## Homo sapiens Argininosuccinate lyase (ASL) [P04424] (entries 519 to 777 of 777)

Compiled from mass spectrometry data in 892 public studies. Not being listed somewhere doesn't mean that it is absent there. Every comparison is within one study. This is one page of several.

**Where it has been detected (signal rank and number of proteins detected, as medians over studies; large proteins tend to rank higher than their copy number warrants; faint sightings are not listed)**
A549-hACE2 cells — #3800 of 6700 (1 study)
COR-L24 cells — #4200 of 8500 (1 study)
LM3 cells — #3400 of 5300 (1 study)
HLE-B3 cells — #3200 of 4600 (1 study)
iPSC-derived cortical neurons — #3400 of 5500 (2 studies, 3100 to 3800)
retinal pigment epithelium — #3900 of 7100 (1 study)
HCT-15 cells — #3600 of 5900 (2 studies, 3200 to 4000)
CD8+ CAR-T cells — #3700 of 6400 (1 study)
A549 cells (Homo sapiens with Influenza A virus) — #4400 of 8800 (2 studies, 3600 to 5200)
BT40 cells — #3200 of 4600 (1 study)
dentate gyrus — #3300 of 4900 (1 study)
A549-hACE2 cells (Homo sapiens with Severe acute respiratory syndrome coronavirus 2) — #3900 of 6700 (1 study)
SK-MEL-147 cells — #4300 of 8000 (1 study)
stem cell-derived cerebral organoids — #3600 of 5600 (1 study)
trophectoderm-like cells — #4500 of 8600 (1 study)
HFF-1 cells (Homo sapiens with Human betaherpesvirus 5) — #3500 of 5100 (1 study)
EGI-1 cells — #3700 of 5800 (1 study)
KCNR cells — #4600 of 8700 (1 study)
LM2 cells — #4200 of 7400 (1 study)
HEK293 cells — #4300 of 7700 (9 studies, middle half 3700 to 4900)
JeKo-1 cells — #3700 of 5500 (1 study)
AC16 cells — #4000 of 6500 (2 studies, 3800 to 4200)
lymphoma cell lines — #4700 of 9100 (1 study)
RS4;11 cells — #3800 of 5800 (1 study)
iPSC-derived neural cells — #4600 of 8300 (1 study)
astrocytes (Homo sapiens with Severe acute respiratory syndrome coronavirus 2) — #3800 of 5600 (1 study)
HEL92.1.7 cells — #3900 of 5800 (1 study)
BLM cells — #4500 of 7700 (1 study)
Jurkat cells — #4600 of 8000 (4 studies, 4000 to 5400)
cervical squamous cell carcinoma cells — #4100 of 6300 (1 study)
PSN1 cells — #4900 of 8900 (1 study)
K029A cells — #4200 of 6600 (1 study)
interventricular septum — #3800 of 5400 (1 study)
SU.86.86 cells — #4600 of 7900 (1 study)
HAP1 cells — #4600 of 8000 (4 studies, 2400 to 6500)
KG-1a cells — #4000 of 6000 (1 study)
astrocytes (Homo sapiens with Human immunodeficiency virus 1 with Severe acute respiratory syndrome coronavirus 2) — #3900 of 5600 (1 study)
EOL-1 cells — #4000 of 5900 (1 study)
SD-1 cells — #4000 of 5700 (1 study)
EBC-1 cells — #4400 of 7100 (1 study)
HEK293T cells — #4800 of 8000 (8 studies, middle half 4100 to 5100)
Mono-Mac-6 cells — #4200 of 6000 (1 study)
iPSC-derived retinal pigment epithelium — #4700 of 7600 (1 study)
A2780 cells — #4700 of 7600 (2 studies, 4200 to 5200)
KBM-7 cells — #4800 of 7500 (1 study)
SK-MEL-2 cells — #4500 of 6600 (1 study)
Ewing sarcoma cells — #4900 of 7300 (1 study)
D283 Med cells — #5600 of 9600 (1 study)
neural stem cells — #5400 of 8400 (2 studies, 4500 to 6300)
OCI-Ly1 cells — #5300 of 7900 (1 study)

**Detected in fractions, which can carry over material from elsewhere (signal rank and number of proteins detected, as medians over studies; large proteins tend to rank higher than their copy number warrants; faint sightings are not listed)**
MEG-01 cells, secretome — #120 of 2300 (1 study)
retina, lysis buffer extract — #190 of 4400 (1 study)
primary hepatocytes, culture medium — #100 of 870 (1 study)
liver, S9 fraction — #130 of 850 (1 study)
HepaRG cells, culture medium — #120 of 640 (1 study)
platelets, secretome — #200 of 1900 (1 study)
liver, RIPA-soluble fraction — #250 of 2200 (1 study)
blood, depleted of abundant proteins — #140 of 710 (1 study)
Huh7 cells, cytoplasm — #430 of 5700 (1 study)
liver, microsomes — #360 of 3800 (1 study)
blood serum, depleted of abundant proteins — #210 of 1200 (1 study)
liver, low-speed pellet — #370 of 3600 (1 study)
cerebral organoids, extracellular vesicles — #240 of 1300 (1 study)
LS1034 cells, culture medium — #530 of 5700 (1 study)
SW480 cells, culture medium — #560 of 5100 (1 study)
AsPC-1 cells, culture medium — #300 of 1300 (1 study)
pancreatic cancer cell lines, cell surface — #540 of 3600 (1 study)
MHCC97L cells, culture medium — #300 of 1100 (1 study)
bronchoalveolar lavage fluid, depleted of abundant proteins — #390 of 1700 (1 study)
blood plasma, depleted of abundant proteins — #470 of 2200 (3 studies, 280 to 1400)
Caco-2 cells, culture medium — #450 of 2100 (2 studies, 390 to 520)
HT-29 cells, culture medium — #540 of 2200 (1 study)
pancreatic cancer cell lines, culture medium — #640 of 2900 (2 studies, 370 to 910)
cancer-associated fibroblasts, culture medium — #780 of 4100 (1 study)
MIA PaCa-2 cells, soluble fraction — #560 of 2000 (1 study)
COLO 205 cells, culture medium — #610 of 2200 (1 study)
HUVEC, culture medium — #720 of 3100 (1 study)
lung cancer cell lines, culture medium — #850 of 4100 (1 study)
Jurkat cells, extracellular vesicles — #810 of 3600 (1 study)
fibroblasts, cytosol — #1100 of 6100 (1 study)
fibroblasts, cytosol (Homo sapiens with Murine respirovirus) — #1100 of 5900 (1 study)
iPSC-derived cortical neurons, insoluble fraction — #840 of 3200 (1 study)
colorectal cancer cell lines, culture medium — #960 of 4100 (1 study)
amniotic fluid, extracellular vesicles — #1000 of 4100 (2 studies, 680 to 1400)
IMR-90 cells, soluble fraction — #1400 of 7100 (1 study)
spinal cord, synaptoneurosomes — #1700 of 5500 (1 study)
engineered vascular tissue, soluble extract — #2300 of 8100 (1 study)

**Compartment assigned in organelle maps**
cytosol — U2OS cells, HEK293 cells, SGBS preadipocytes, CFBE41o- cells

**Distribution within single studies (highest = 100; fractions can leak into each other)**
biliary tract cancer cell lines 100, kidney cancer cell lines 84, liver cancer cell lines 69, stomach cancer cell lines 68, down to bone cancer cell lines 16
HCC70 cells 100, SK-BR-3 cells 79, HCC1569 cells 69, MCF7 cells 63, down to HCC1187 cells 39
HCC1419 cells 100, MCF7 cells 68, T47D cells 64, BT-20 cells 64, down to CAL-51 cells 43
hepatocytes 100, liver sinusoidal endothelial cells 3, Kupffer cells 3, hepatic stellate cells 1
foreskin fibroblasts 100, embryoid bodies 43, induced pluripotent stem cells 34
HT-29 cells 100, induced pluripotent stem cells 30, RKO cells 22
foreskin fibroblasts 100, embryoid bodies 51, embryonic stem cells 42
foreskin fibroblasts 100, embryoid bodies 61, embryonic stem cells 37
SET-2 cells 100, SKM-1 cells 67, UT-7 cells 63, PL-21 cells 45, down to KG-1 cells 10
G-361 cells 100, SH-4 cells 74, SK-MEL-3 cells 61, RPMI-7951 cells 60, down to A375 cells 36
TALL-104 cells 100, COG-LL-356h cells 90, COG-LL-394h cells 72, CCRF-SB cells 70, down to 697 cells 19
TT cells 100, COR-L24 cells 50, SU.86.86 cells 35, KYSE-270 cells 1
MKN cells 100, NUGC cells 46
SK-N-AS cells 100, CAL-33 cells 77, Jurkat cells 27, HEK293T cells 17
RPE1 cells 100, HCT116 cells 81, U2OS cells 71, HEK293T cells 17
HepG2 cells 100, Hep3B cells 49, HuH-6 cells 33, HuH-1 cells 27, down to SNU-182 cells 3
MCF7 cells 100, NCI-H2030 cells 53, K562 cells 48, NCI-H1975 cells 46, down to Jurkat cells 9
AsPC-1 cells 100, MIA PaCa-2 cells 52, SW1990 cells 40, Panc 10.05 cells 38, down to HPAC cells 26
HepG2 cells 100, U2OS cells 59, K562 cells 53, MCF7 cells 48, down to A549 cells 3
HepG2 cells 100, Hep3B cells 49, Huh-6 cells 33, HuH-1 cells 27, down to PH5CM-LTb1 cells 2
NCI-H1975 cells culture medium 100, NCI-H1437 cells culture medium 12, NCI-H23 cells culture medium 10
red blood cells 100, reticulocytes 41, bone marrow reticulocytes 35

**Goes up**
human A549 lung adenocarcinoma cells pre-treated with interferon alpha; RTCB knockout vs non-targeting control, both pre-treated with interferon alpha: 1.9x (n=4)
human A549 lung adenocarcinoma cells; bleomycin (60 ug/mL, 72 h) vs DMSO control: 1.7x (n=5)
human BE(2)-C MYCN-amplified neuroblastoma cells; MitoQ vs untreated: 1.8x (n=3)
large extracellular vesicles isolated from blood plasma of healthy adults; 7 days storage vs immediate processing, citrate tube: 23x (n=3)
human Calu-3 cells; SARS-CoV-2 infection (24 h) vs mock: 1.9x (n=3)
human cerebral organoids derived from stem cells; day 120 vs day 0 of differentiation: 1.8x (n=4)
differentiated epithelial cells of human colon organoids grown in vitro vs stem cells of human colon organoids grown in vitro; differentiated cells vs stem cells: 2.6x (n=3)
goblet cells of human colon organoids grown in vitro vs stem cells of human colon organoids grown in vitro; goblet cells vs stem cells: 1.6x (n=3)
human colorectal cancer patient-derived organoid cells; IKKα knockout vs wild type: 2.4x (n=3)
embryoid bodies differentiated from human HS980 embryonic stem cells vs human HS980 embryonic stem cells; embryoid body differentiation vs undifferentiated stem cells: 1.6x (n=3)
esophageal biopsies from humans; Barrett's esophagus vs normal esophagus: 2.7x (n=5)
microdissected parenchymal regions of pancreas from pancreatic ductal adenocarcinoma patients; neoplastic parenchyma vs histologically healthy acinar parenchyma: 2.1x (n=9)
patient-derived GNS166 glioma stem cells cultured as adherent neural stem cell cultures; 5 µM FRB44 vs untreated: 1.7x (n=4)
patient-derived GNS166 glioma stem cells cultured as adherent neural stem cell cultures; 5 µM FRB56 vs untreated: 1.7x (n=4)
human HCC827 lung adenocarcinoma cells; gefitinib-resistant HCC827/GR vs parental HCC827: 3.1x (n=3)
human HCT116 colorectal cancer cells; CSC-enriched spheroids in serum-free 3D culture vs adherent parental cells in serum-containing medium: 2x (n=3)
human HEK293 cells; COX6B1 knockout vs wild type: 2.3x (n=3)
human HEK293 cells; ATP5F1B knockout vs wild type: 2x (n=3)
human HEK293 cells; SDHA knockout vs control: 2.4x (n=3)
human HEK293T cells; DMAC1 knockout vs wild type: 1.7x (n=3)
human HEK293T cells; NDUFA8 knockout vs wild type: 1.8x (n=3)
CD34-positive hematopoietic stem cells from mobilized peripheral blood of healthy donors, expanded in vitro; 14 days on 2D polystyrene vs day 0: 2.2x (n=4)
CD34-positive hematopoietic stem cells from mobilized peripheral blood of healthy donors, expanded in vitro; 14 days on 3D PDMS scaffolds vs day 0: 2.2x (n=4)
human induced pluripotent stem cells undergoing hepatogenic differentiation; day 12 of HC3X differentiation vs day 0 undifferentiated: 11x (n=4)
human induced pluripotent stem cells undergoing hepatogenic differentiation; day 20 of HC3X differentiation vs day 0 undifferentiated: 11x (n=4)
3D spheroids of primary human hepatocytes; serum-free substitute vs fetal bovine serum at seeding, 2 weeks culture: 1.7x (n=4)
3D spheroids of primary human hepatocytes; serum-free substitute vs fetal bovine serum at seeding, 3 weeks culture: 1.5x (n=4)
human HL-60 acute myeloid leukemia cells; venetoclax-azacitidine resistant subline vs parental: 1.6x (n=4)
human HT-1080 cells; PSTK knockout vs wild type: 2.2x (n=5)
human HT29 colorectal cancer cells; PHD2 and GSTP1 double knockout vs control: 1.5x (n=3)
induced hepatocytes differentiated from human iPSCs in culture vs human induced pluripotent stem cells; induced hepatocytes vs iPSCs, both control: 2.4x (n=5)
human hiPSC-derived Ngn2-induced neurons vs human hiPSCs; Ngn2-induced neurons (18 days) vs hiPSCs: 2.4x (n=2)
H9 human embryonic stem cells differentiating into induced neurons by NGN2 induction; day 1 vs day 0 of neuronal differentiation: 1.4x (n=2)
H9 human embryonic stem cells differentiating into induced neurons by NGN2 induction; day 2 vs day 0 of neuronal differentiation: 1.4x (n=2)
H9 human embryonic stem cells differentiating into induced neurons by NGN2 induction; day 4 vs day 0 of neuronal differentiation: 1.6x (n=2)
H9 human embryonic stem cells differentiating into induced neurons by NGN2 induction; day 6 vs day 0 of neuronal differentiation: 1.4x (n=2); this study has 3 more such comparisons
human iPSC-derived cells carrying doxycycline-inducible NGN2, cultured feeder-free; day 7 of neuronal induction vs undifferentiated iPSCs: 1.7x (n=3)
human iPSC-derived cells carrying doxycycline-inducible NGN2, cultured feeder-free; day 14 of neuronal induction vs undifferentiated iPSCs: 2.2x (n=3)
human iPSC-derived cardiomyocytes; day 60 vs day 5 of maturation, cTnC D65A mutant: 3.5x (n=3)
human KOLF2.1J iPSCs differentiated into neurons in culture; day 7 of neuronal differentiation vs undifferentiated iPSCs: 2.1x (n=5)
human KOLF2.1J iPSCs differentiated into neurons in culture; day 10 of neuronal differentiation vs undifferentiated iPSCs: 2.3x (n=5)
human KOLF2.1J iPSCs differentiated into neurons in culture; day 14 of neuronal differentiation vs undifferentiated iPSCs: 2.6x (n=5)
human KOLF2.1J iPSCs differentiated into neurons in culture; day 21 of neuronal differentiation vs undifferentiated iPSCs: 3.5x (n=5)
human KOLF2.1J iPSCs differentiated into neurons in culture; day 28 of neuronal differentiation vs undifferentiated iPSCs: 4.2x (n=5)
human Ff-I01 iPSCs differentiated into hepatocyte-like cells in 2D culture; day 17 of differentiation vs day 0 iPSCs: 1.8x (n=2)
human Ff-I01 iPSCs differentiated into hepatocyte-like cells in 2D culture; day 21 of differentiation vs day 0 iPSCs: 6.6x (n=3)
human jejunal enteroids derived from adult stem cells; basal-out suspension culture vs Matrigel culture, both in differentiation medium for 6 days: 3.8x (n=4)
human jejunal enteroids derived from adult stem cells; apical-out suspension culture vs Matrigel culture, both in differentiation medium for 6 days: 4.5x (n=4)
kidney organoids differentiated from human induced pluripotent stem cells; day 34 vs day 22 of differentiation: 1.9x (n=3)
fresh-frozen tumour tissue from patients with liver or bile duct cancers; hepatocellular carcinoma vs intrahepatic cholangiocarcinoma on normal liver: 3x (n=6)
human LNCaP cells grown in charcoal-stripped serum medium; 10 nM R1881 vs ethanol vehicle: 1.7x (n=3)
human MCF10A cells; TGF-β1 (10 days) vs untreated: 2.1x (n=2)
human MDA-MB-231 triple-negative breast cancer cells; radioresistant vs parental (radiosensitive): 1.7x (n=3)
extracellular vesicles secreted by human MOLM-14 acute myeloid leukemia cells; 100 nM crenolanib vs DMSO control: 1.3x (n=3)
extracellular vesicles secreted by human MOLM-14 acute myeloid leukemia cells; 10 nM crenolanib plus 50 nM HPI-1 vs DMSO control: 1.3x (n=3)
human OCI-Ly7 diffuse large B cell lymphoma cells; EZH2 inhibitor vs DMSO: 3.1x (n=4)
pancreatic cells differentiated in vitro from human embryonic stem cell line HUES8; day 59 duct-like organoids vs day 13 pancreatic progenitors: 1.7x (n=3)
human PaTu-8902 pancreatic cancer cells; 5 uM brequinar (7 days) vs DMSO: 1.5x (n=3)
laser-microdissected cells from formalin-fixed prostate tissue of a patient with signet ring cell carcinoma; signet ring carcinoma cells vs non-cancerous epithelial cells: 3.2x (n=3)
human erythrocytes isolated from peripheral blood vs human circulating reticulocytes isolated from peripheral blood; erythrocytes vs circulating reticulocytes: 2.4x (n=4)
human ReNcell neural stem cells differentiated into neurons; day 3 vs day 0 of neuronal induction, 2D culture: 1.5x (n=2)
human ReNcell neural stem cells differentiated into neurons; day 8 vs day 0 of neuronal induction, 2D culture: 2.4x (n=2)
human ReNcell neural stem cells differentiated into neurons; day 18 vs day 0 of neuronal induction, 2D culture: 2.3x (n=2)
human ReNcell neural stem cells differentiated into neurons; day 18 vs day 0 of neuronal induction, 3D culture: 2.6x (n=2)
human RPE1 cells arrested in G1 with palbociclib; palbociclib alone (enlarged) vs palbociclib plus Torin1 for 6 days: 1.3x (n=3)
human RPE1 cells arrested in G1 with palbociclib; enlarged cells vs contact-inhibited cells, both in palbociclib for 6 days: 1.5x (n=3)
human SH-SY5Y neuroblastoma cells; retinoic acid (7 days) vs vehicle: quantified only in RA 7 d (n=3)
human SH-SY5Y neuroblastoma cells; heterozygous USP7 knockout vs wild type, undifferentiated: 1.9x (n=3)
human SH-SY5Y neuroblastoma cells; FT671 vs DMSO, undifferentiated: 4x (n=3)
human SH-SY5Y neuroblastoma cells; retinoic acid in 10% FBS for 6 days vs undifferentiated: 4.2x (n=3)
human SH-SY5Y neuroblastoma cells; retinoic acid then retinoic acid plus TPA in 10% FBS for 6 days vs undifferentiated: 6.7x (n=3)
human SH-SY5Y neuroblastoma cells; retinoic acid in 3% FBS for 6 days vs undifferentiated: 3.9x (n=3)
human SH-SY5Y neuroblastoma cells; retinoic acid then retinoic acid plus TPA in 3% FBS for 6 days vs undifferentiated: 6.6x (n=3)
human SH-SY5Y neuroblastoma cells; differentiation for 10 days vs undifferentiated, wild type: 6.9x (n=3)
full-thickness skin biopsies from leg wounds of healthy older adults; 2 days after wounding vs 1 day after wounding: 1.5x (n=14)
skin tape strips from adults with moderate-to-severe atopic dermatitis, abrocitinib arm; abrocitinib 4 weeks vs before treatment, lesional skin: 1.6x (n=11)
post-mortem middle temporal lobe grey matter from human donors; early-onset Alzheimer's disease vs age-matched cognitively unimpaired younger controls: 1.6x (n=11)
PMA-differentiated human THP-1 macrophages vs human THP-1 cells; PMA-differentiated M0 macrophages vs undifferentiated THP-1 monocytes: 3.9x (n=3)
urine of adult people; CKD stage 3 vs healthy controls: 3.5x (n=6)
tissue-engineered human veins; reconditioning with whole blood vs decellularized: 2x (n=15)

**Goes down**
human 22Rv1 prostate cancer cells expressing CRISPRi; PTGES3 CRISPRi knockdown vs control sgRNA: 1.6x (n=3)
human A375 melanoma cells; CR-1-31-B (10 nM, 36 h) vs DMSO: 2.1x (n=4)
primary B cells isolated from human peripheral blood and cultured; EBV infection (2 days) vs uninfected: 1.5x (n=3)
primary B cells isolated from human peripheral blood and cultured; EBV infection (4 days) vs uninfected: 1.5x (n=3)
primary B cells isolated from human peripheral blood and cultured; EBV infection (7 days) vs uninfected: 1.4x (n=3)
human C3A hepatocellular carcinoma cells; 3D culture vs 2D culture: 2.3x (n=3)
colorectal carcinoma tissue vs colorectal adenoma tissue; colorectal cancer vs adenoma: 1.5x (n=30)
10-week cortical organoids differentiated from human induced pluripotent stem cells vs human induced pluripotent stem cells (UCLiOO017-A-1 line); cortical organoids (IDMA medium) vs undifferentiated iPSCs: 1.8x (n=3)
cultured human cells; FBL knockdown vs scrambled control, 48 h: 1.4x (n=3)
cultured human cells; FBL knockdown vs scrambled control, 96 h: 1.3x (n=3)
normal human dermal fibroblasts cultured in vitro; conversion into adipocyte-like cells vs non-converted fibroblasts: 1.9x (n=6)
human FreeStyle 293-F (HEK293) suspension cells; AAV5 triple transfection (72 h) vs mock transfection: 4.6x (n=3)
human HEK293 wild-type cells; hypoxia (1% O2, 1 week) vs normoxia (21% O2): quantified only in Normoxia (n=3)
human HEK293T cells; chronic heat stress 39 °C for 1 day vs 37 °C, wild type: 1.7x (n=3)
human HEK293T cells; chronic heat stress 39 °C for 4 days vs 37 °C, wild type: 1.5x (n=3)
hepatic progenitor cells (day 9 of differentiation) derived from human embryonic stem cells; HNF4A DNA-binding domain deletion vs wild type, at day 9: 1.7x (n=4)
immature hepatocytes (day 16 of differentiation) derived from human embryonic stem cells; HNF4A DNA-binding domain deletion vs wild type, at day 16: 3.4x (n=4)
human HFF-1 foreskin fibroblasts; HCMV infection (72 h) vs mock, in wild-type cells: 1.6x (n=4)
human HFFF-TERT fibroblasts; MG132 (from 2 h after infection) vs no MG132, in vaccinia virus infection at 12 h: 1.3x (n=3)
human Huh7 hepatoma cells; MERS-CoV infection (24 h) vs mock: 1.3x (n=3)
human induced pluripotent stem cells 201B7 vs human dermal fibroblasts HDF1388 in culture; iPSC 201B7 vs parental dermal fibroblasts: 3.9x (n=3)
infrarenal abdominal aorta tissue from human adults; aneurysm tissue without thrombus vs control aorta: 2x (n=5)
human iPSC-derived microglia-like cells; 1000 nM PTN vs untreated: 1.6x (n=4)
human Ff-I01 iPSCs differentiated into hepatocyte-like cells in 2D culture; day 7 of differentiation vs day 0 iPSCs: 2x (n=3)
human Ff-I01 iPSCs differentiated into hepatocyte-like cells in 2D culture; day 9 of differentiation vs day 0 iPSCs: 1.9x (n=3)
human Ff-I01 iPSCs differentiated into hepatocyte-like cells in 2D culture; day 11 of differentiation vs day 0 iPSCs: 2.3x (n=3)
human Ff-I01 iPSCs differentiated into hepatocyte-like cells in 2D culture; day 13 of differentiation vs day 0 iPSCs: 1.5x (n=3)
human K029A melanoma cells; chronic BRAF-inhibitor resistant vs parental, both DMSO-treated: 1.3x (n=3)
adjacent non-tumour kidney tissue from patients with chromophobe renal cell carcinoma; chromophobe renal cell carcinoma tumour vs adjacent healthy kidney tissue: 2.8x (n=10)
liver tissue from patients with hepatocellular carcinoma; hepatocellular carcinoma tumor vs adjacent non-tumor tissue: 3.4x (n=124)
liver tissue of hepatocellular carcinoma patients; hepatocellular carcinoma tumor vs matched adjacent non-tumor tissue: 2.9x (n=8)
formalin-fixed paraffin-embedded liver tissue from patients with hepatocellular carcinoma; lymphocyte-rich hepatocellular carcinoma vs adjacent normal tissue: 2.5x (n=13)
immune cell-depleted cell pellets (tumor, hepatocyte and stromal cells) from liver tissue of patients with hepatocellular carcinoma; hepatocellular carcinoma tumor vs adjacent non-tumorous liver: 3.3x (n=29)
RIPA-soluble protein fraction of human liver tissue; severe alcohol-related hepatitis vs healthy liver: 1.6x (n=11)
RIPA-insoluble protein fraction of human liver tissue; severe alcohol-related hepatitis vs alcohol-related cirrhosis: 1.9x (n=11)
lung tissue biopsies from adult patients; idiopathic pulmonary fibrosis vs control: 1.8x (n=11)
surgically resected lung tissue from lung adenocarcinoma patients; lung adenocarcinoma vs matched adjacent normal lung: 1.7x (n=22)
lung tissue of non-small cell lung cancer patients; lung tumor vs normal tumor-adjacent tissue: 1.6x (n=25)
airway cells laser-microdissected from human lung tissue sections; fibrotic honeycomb airways vs non-fibrotic control airways: 1.6x (n=6)
early-stage non-small cell lung cancer tumours; squamous cell carcinoma vs adenocarcinoma: 1.5x (n=32)
early-stage non-small cell lung cancer tumours; large cell neuroendocrine carcinoma vs adenocarcinoma: 1.7x (n=10)
primary non-small cell lung tumours from patients; squamous cell carcinoma vs adenocarcinoma: 1.8x (n=24)
formalin-fixed paraffin-embedded pancreas tissue from people; pancreatoblastoma vs normal: 1.6x (n=9)
human SH-SY5Y neuroblastoma cells; differentiated vs undifferentiated, wild type: 2.6x (n=3)
human SK-N-BE2 neuroblastoma cells; VZV infection (30 h) vs uninfected: 1.9x (n=4)
human THP-1 cells; Semliki Forest virus infection vs mock: 1.9x (n=4)
culture supernatant of human U937 cells; TNF plus Smac mimetic plus IDN-6556 (3 h) vs untreated: 2.2x (n=4)
culture supernatant of human U937 cells; TNF plus Smac mimetic plus IDN-6556 (7 h) vs untreated: 2.5x (n=4)

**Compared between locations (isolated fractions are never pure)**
Homo sapiens; primary adipocytes vs stromal vascular fraction: 1.5x lower (n=7)
extracellular vesicles isolated by density gradient from postmortem brain tissue of individuals with Alzheimer's disease; density fraction 4 (endo-lysosomal-enriched EVs) vs fraction 1 (plasma membrane-enriched EVs): 2x lower (n=8)
Homo sapiens CD4+ T cells; nucleus vs cytosol, resting cells: 4.6x lower (n=3)
Homo sapiens CD4+ T cells; membrane/organelle fraction vs cytosol, resting cells: 2.9x lower (n=3)
Homo sapiens; cultured fibroblasts vs cultured keratinocytes: 2.2x higher (n=5)
conditioned medium of human DiFi colorectal cancer cells; exomeres vs extracellular vesicle pellet, 2D culture: 13x higher (n=3)
conditioned medium of human DiFi colorectal cancer cells; supermeres vs extracellular vesicle pellet, 2D culture: 16x higher (n=3)
Homo sapiens; fibroblasts vs iPSCs: 2.9x higher (n=3)
Homo sapiens; foreskin fibroblasts vs H9 embryonic stem cells: 2.4x higher (n=3)
Homo sapiens; foreskin fibroblasts vs HS980 embryonic stem cells: 2.7x higher (n=3)
Homo sapiens; immortalized HCMEC/D3 cells vs primary HBMVEC: 1.8x lower (n=3)
Homo sapiens; HCT116 vs HCT15 cells, both with BSA vehicle: 1.7x higher (n=6)
Homo sapiens; hepatic stellate cells vs hepatocytes: 55x lower (n=3)
Homo sapiens; HepG2 cells vs PH5CH hepatocytes: 13x higher (n=3)
Homo sapiens; HT-29 cells vs iPSCs: 3.3x higher (n=3)
Homo sapiens; Huh-7 Lunet hepatoma cells vs HEK293 cells: quantified only in Huh-7 Lunet (n=4)
Homo sapiens; HUVECs vs iPSCs: 2.2x higher (n=3)
Homo sapiens; KURAMOCHI vs NIHOVCAR3 cells: 2.8x higher (n=6)
Homo sapiens; liver sinusoidal endothelial cells vs hepatocytes: 32x lower (n=3)
Homo sapiens; stroma vs tumor epithelium: 3.7x lower (n=15)
Homo sapiens; RKO cells vs iPSCs: 1.4x lower (n=3)